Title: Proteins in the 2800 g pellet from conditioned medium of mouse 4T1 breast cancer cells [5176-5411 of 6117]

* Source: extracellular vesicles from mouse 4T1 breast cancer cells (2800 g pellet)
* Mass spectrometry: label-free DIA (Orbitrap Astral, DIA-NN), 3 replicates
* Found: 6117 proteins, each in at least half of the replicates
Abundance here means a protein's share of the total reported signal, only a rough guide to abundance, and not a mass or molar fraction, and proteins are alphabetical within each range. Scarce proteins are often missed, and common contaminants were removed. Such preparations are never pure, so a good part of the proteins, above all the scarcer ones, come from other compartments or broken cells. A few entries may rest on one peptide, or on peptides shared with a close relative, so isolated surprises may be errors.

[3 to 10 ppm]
symbol	name
Abcb11	Bile salt export pump
Abhd6	Monoacylglycerol lipase ABHD6
Acbd6	Acyl-CoA-binding domain-containing protein 6
Acvr1	Activin receptor type-1
Acy3	N-acyl-aromatic-L-amino acid amidohydrolase (carboxylate-forming)
Akt1	RAC-alpha serine/threonine-protein kinase
Alkbh3	Alpha-ketoglutarate-dependent dioxygenase alkB homolog 3
Ankmy2	Ankyrin repeat and MYND domain-containing protein 2
Apbb2	Amyloid beta precursor protein binding family B member 2
Arhgap12	Rho GTPase-activating protein 12
Arid2	AT-rich interactive domain-containing protein 2
Ascc1	Activating signal cointegrator 1 complex subunit 1
Asf1a	Histone chaperone ASF1A
Ate1	Arginyl-tRNA--protein transferase 1
Atrx	Transcriptional regulator ATRX
Aurkb	Aurora kinase B
B3gnt7	UDP-GlcNAc:betaGal beta-1,3-N-acetylglucosaminyltransferase 7
Bcar1	Breast cancer anti-estrogen resistance protein 1
Bccip	BRCA2 and CDKN1A-interacting protein
Becn1	Beclin-1
Bin3	Bridging integrator 3
Bmpr1a	Bone morphogenetic protein receptor type-1A
Bola2	BolA-like protein 2
Brap	BRCA1-associated protein
Brd3	Bromodomain-containing protein 3
C9orf72	Guanine nucleotide exchange factor C9orf72 homolog
Ccnc	Cyclin-C
Cd164	Sialomucin core protein 24
Cd1d1	Antigen-presenting glycoprotein CD1d1
Cdc42ep1	Cdc42 effector protein 1
Cdk19	Cyclin-dependent kinase 19
Cdkn2aip	CDKN2A-interacting protein
Cebpb	CCAAT/enhancer-binding protein beta
Cep170	Centrosomal protein of 170 kDa
Chrac1	Chromatin accessibility complex protein 1
Ciao3	Cytosolic iron-sulfur assembly component 3
Clec2d	C-type lectin domain family 2 member D
Cmtm3	CKLF-like MARVEL transmembrane domain-containing protein 3
Crtc2	CREB-regulated transcription coactivator 2
Cyp4f14	Leukotriene-B4 omega-hydroxylase 3
Ddx51	ATP-dependent RNA helicase DDX51
Ddx56	Probable ATP-dependent RNA helicase DDX56
Dgcr2	Integral membrane protein DGCR2/IDD
Dlg5	Disks large homolog 5
Dll4	Delta-like protein 4
Dnajc17	DnaJ homolog subfamily C member 17
Edem2	ER degradation-enhancing alpha-mannosidase-like protein 2
Edil3	EGF-like repeat and discoidin I-like domain-containing protein 3
Egln1	Egl nine homolog 1
Ehbp1	EH domain-binding protein 1
Eloa	Elongin-A
Epb41l4b	Band 4.1-like protein 4B
Epg5	Ectopic P granules protein 5 homolog
Epn1	Epsin-1
Eps8l1	Epidermal growth factor receptor kinase substrate 8-like protein 1
Evi5	Ecotropic viral integration site 5 protein
Fam120b	Constitutive coactivator of peroxisome proliferator-activated receptor gamma
Fip1l1	Pre-mRNA 3'-end-processing factor FIP1
Fkbp15	FK506-binding protein 15
Fkbp7	Peptidyl-prolyl cis-trans isomerase FKBP7
Fpgt	Fucose-1-phosphate guanylyltransferase
Frs2	Fibroblast growth factor receptor substrate 2
Gatad2b	Transcriptional repressor p66-beta
Gatb	Glutamyl-tRNA(Gln) amidotransferase subunit B, mitochondrial
Gfer	FAD-linked sulfhydryl oxidase ALR
Ggct	Gamma-glutamylcyclotransferase
Gid4	Glucose-induced degradation protein 4 homolog
Gna12	Guanine nucleotide-binding protein subunit alpha-12
Gnl3	Guanine nucleotide-binding protein-like 3
Gpatch11	G patch domain-containing protein 11
Gprc5b	G-protein coupled receptor family C group 5 member B
Gtf2f1	General transcription factor IIF subunit 1
H2ac4	Histone H2A type 1-B
Haus2	HAUS augmin-like complex subunit 2
Hbs1l	HBS1-like protein
Heatr6	HEAT repeat-containing protein 6
Hemk2	Methyltransferase HEMK2
Hgfac	Hepatocyte growth factor activator serine protease
Hif1an	Hypoxia-inducible factor 1-alpha inhibitor
Hint3	Adenosine 5'-monophosphoramidase HINT3
Hrh1	Histamine H1 receptor
Hs1bp3	HCLS1-binding protein 3
Ifi203	Interferon-activable protein 203
Ihh	Indian hedgehog protein
Ik	Protein Red
Il4r	Interleukin-4 receptor subunit alpha
Ints1	Integrator complex subunit 1
Ints5	Integrator complex subunit 5
Irf3	Interferon regulatory factor 3
Kdm2a	Lysine-specific demethylase 2A
Klhl22	Kelch-like protein 22
Krr1	KRR1 small subunit processome component homolog
Ldhc	L-lactate dehydrogenase C chain
Lipt1	Lipoyl amidotransferase LIPT1, mitochondrial
Lpcat2	Lysophosphatidylcholine acyltransferase 2
Lrp10	Low-density lipoprotein receptor-related protein 10
Lrp5	Low-density lipoprotein receptor-related protein 5
Lrsam1	E3 ubiquitin-protein ligase LRSAM1
Lsm4	U6 snRNA-associated Sm-like protein LSm4
Lyset	Lysosomal enzyme trafficking factor
Macroh2a2	Core histone macro-H2A.2
Magi3	Membrane-associated guanylate kinase, WW and PDZ domain-containing protein 3
Manbal	Protein MANBAL
Map3k5	Mitogen-activated protein kinase kinase kinase 5
Mapre2	Microtubule-associated protein RP/EB family member 2
Masp1	Mannan-binding lectin serine protease 1
Mat1a	S-adenosylmethionine synthase isoform type-1
Mbd3	Methyl-CpG-binding domain protein 3
Mcur1	Mitochondrial calcium uniporter regulator 1
Med18	Mediator of RNA polymerase II transcription subunit 18
Med9	Mediator of RNA polymerase II transcription subunit 9
Mif4gd	MIF4G domain-containing protein
Miga1	Mitoguardin 1
Mix23	Protein MIX23
Morf4l2	Mortality factor 4-like protein 2
Mpdz	Multiple PDZ domain protein
Mrgbp	MRG/MORF4L-binding protein
Mrpl54	Large ribosomal subunit protein mL54
Mrps25	Small ribosomal subunit protein mS25
Mtfr1	Mitochondrial fission regulator 1
Mtmr6	Phosphatidylinositol-3,5-bisphosphate 3-phosphatase MTMR6
Myd88	Myeloid differentiation primary response protein MyD88
Myl6b	Myosin light chain 6B
Nav1	Neuron navigator 1
Ncdn	Neurochondrin
Ndel1	Nuclear distribution protein nudE-like 1
Nes	Nestin
Nol7	U3 small nucleolar RNA-associated protein NOL7
Nub1	NEDD8 ultimate buster 1
Nvl	Nuclear valosin-containing protein-like
Obi1	ORC ubiquitin ligase 1
Osbpl2	Oxysterol-binding protein-related protein 2
Otulin	Ubiquitin thioesterase otulin
Pank1	Pantothenate kinase 1
Parp14	Protein mono-ADP-ribosyltransferase PARP14
Pdcd11	Protein RRP5 homolog
Pdss2	All trans-polyprenyl-diphosphate synthase PDSS2
Pdzd11	PDZ domain-containing protein 11
Pigq	Phosphatidylinositol N-acetylglucosaminyltransferase subunit Q
Pip4k2c	Phosphatidylinositol 5-phosphate 4-kinase type-2 gamma
Pisd	Phosphatidylserine decarboxylase proenzyme, mitochondrial
Pkp4	Plakophilin-4
Pla1a	Phospholipase A1 member A
Plekha1	Pleckstrin homology domain-containing family A member 1
Plk1	Serine/threonine-protein kinase PLK1
Pogz	Pogo transposable element with ZNF domain
Polg	DNA polymerase subunit gamma-1
Polr1b	DNA-directed RNA polymerase I subunit RPA2
Polr2e	DNA-directed RNA polymerases I, II, and III subunit RPABC1
Pomk	Protein O-mannose kinase
Pop5	Ribonuclease P/MRP protein subunit POP5
Ppef2	Serine/threonine-protein phosphatase with EF-hands 2
Ppig	Peptidyl-prolyl cis-trans isomerase G
Ppil4	Peptidyl-prolyl cis-trans isomerase-like 4
Prkd2	Serine/threonine-protein kinase D2
Prmt9	Protein arginine N-methyltransferase 9
Proser2	Proline and serine-rich protein 2
Prp4k	Serine/threonine-protein kinase PRP4 homolog
Psip1	PC4 and SFRS1-interacting protein
Pus10	tRNA pseudouridine synthase Pus10
Pxn	Paxillin
Pycr1	Pyrroline-5-carboxylate reductase 1, mitochondrial
Pygl	Glycogen phosphorylase, liver form
Rab11fip5	Rab11 family-interacting protein 5
Rad23a	UV excision repair protein RAD23 homolog A
Rbbp5	Retinoblastoma-binding protein 5
Rbfa	Putative ribosome-binding factor A, mitochondrial
Rbm14	RNA-binding protein 14
Rbm15	RNA-binding protein 15
Retsat	All-trans-retinol 13,14-reductase
Rpa2	Replication protein A 32 kDa subunit
Safb2	Scaffold attachment factor B2
Sbno1	Protein strawberry notch homolog 1
Serac1	Protein SERAC1
Sergef	Secretion-regulating guanine nucleotide exchange factor
Sestd1	SEC14 domain and spectrin repeat-containing protein 1
Sh3bp2	SH3 domain-binding protein 2
Sh3yl1	SH3 domain-containing YSC84-like protein 1
Sipa1l1	Signal-induced proliferation-associated 1-like protein 1
Sirt5	NAD-dependent protein deacylase sirtuin-5, mitochondrial
Slc19a1	Reduced folate transporter
Slc35e1	Solute carrier family 35 member E1
Slc43a2	Large neutral amino acids transporter small subunit 4
Smarcd1	SWI/SNF-related matrix-associated actin-dependent regulator of chromatin subfamily D member 1
Smox	Spermine oxidase
Snx19	Sorting nexin-19
Snx4	Sorting nexin-4
Son	Protein SON
Sorbs2	Sorbin and SH3 domain-containing protein 2
Spag7	Sperm-associated antigen 7
Spn	Leukosialin
Spry4	Protein sprouty homolog 4
Srrm1	Serine/arginine repetitive matrix protein 1
Stk25	Serine/threonine-protein kinase 25
Stn1	CST complex subunit STN1
Strip1	Striatin-interacting protein 1
Sult1d1	Sulfotransferase 1 family member D1
Swi5	DNA repair protein SWI5 homolog
Tagln3	Transgelin-3
Tarbp1	tRNA (guanosine(18)-2'-O)-methyltransferase TARBP1
Tbc1d8b	TBC1 domain family member 8B
Tbcc	Tubulin-specific chaperone C
Tgfb2	Transforming growth factor beta-2 proprotein
Tgfbr2	TGF-beta receptor type-2
Tmem41a	Transmembrane protein 41A
Tmem62	Transmembrane protein 62
Tns2	Tensin-2
Tns4	Tensin-4
Toe1	Target of EGR1 protein 1
Tor2a	Torsin-2A
Tpk1	Thiamine pyrophosphokinase 1
Trim65	E3 ubiquitin-protein ligase TRIM65
Trim72	Tripartite motif-containing protein 72
Trmt11	tRNA (guanine(10)-N(2))-methyltransferase TRMT11
Trmt61a	tRNA (adenine(58)-N(1))-methyltransferase catalytic subunit TRMT61A
Ttc17	Tetratricopeptide repeat protein 17
Ttl	Tubulin--tyrosine ligase
Tubb3	Tubulin beta-3 chain
Tyms	Thymidylate synthase
Uba52	Ubiquitin-ribosomal protein eL40 fusion protein
Ubash3b	Ubiquitin-associated and SH3 domain-containing protein B
Ube3b	Ubiquitin-protein ligase E3B
Ubp1	Upstream-binding protein 1
Ubtd2	Ubiquitin domain-containing protein 2
Usf1	Upstream stimulatory factor 1
Usp27x	Ubiquitin carboxyl-terminal hydrolase 27
Vangl2	Vang-like protein 2
Wapl	Wings apart-like protein homolog
Wdr54	WD repeat-containing protein 54
Wdr59	GATOR2 complex protein WDR59
Wnt10a	Protein Wnt-10a
Wwox	WW domain-containing oxidoreductase
Zcchc24	Zinc finger CCHC domain-containing protein 24
Zfand2b	AN1-type zinc finger protein 2B
Zfand6	AN1-type zinc finger protein 6
Znf330	Zinc finger protein 330